glcB (Malate synthase G) in Pseudomonas aeruginosa [Q9I636]

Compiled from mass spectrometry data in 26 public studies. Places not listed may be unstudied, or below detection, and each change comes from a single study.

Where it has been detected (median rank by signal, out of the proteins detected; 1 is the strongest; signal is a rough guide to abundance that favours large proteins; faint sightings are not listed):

  pellicle biofilm: no. 50 of 1800 (1 study)
  cultured cells (Pseudomonas aeruginosa with Pseudomonas phage WCHPA-P1): no. 110 of 3400 (1 study)
  cultured cells: no. 160 of 2600 (20 studies, middle half 98 to 260)
  cultured cells (Pseudomonas aeruginosa with Pseudomonas phage phiKZ): no. 300 of 3000 (2 studies, 270 to 330)
  intracellular in epithelial cells (Pseudomonas aeruginosa with Homo sapiens): no. 590 of 4200 (1 study)

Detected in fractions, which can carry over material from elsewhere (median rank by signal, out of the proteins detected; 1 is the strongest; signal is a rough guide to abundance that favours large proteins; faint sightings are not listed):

  cultured cells, culture medium: no. 33 of 520 (2 studies, 11 to 55)
  cultured cells, membranes: no. 500 of 3600 (1 study)
  cultured cells, soluble fraction: no. 510 of 2200 (1 study)

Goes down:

  carbenicillin (4 h) vs untreated 4 h control — Pseudomonas aeruginosa clinical isolate LESB58 grown in cation-adjusted Mueller-Hinton broth — 2× (n=4)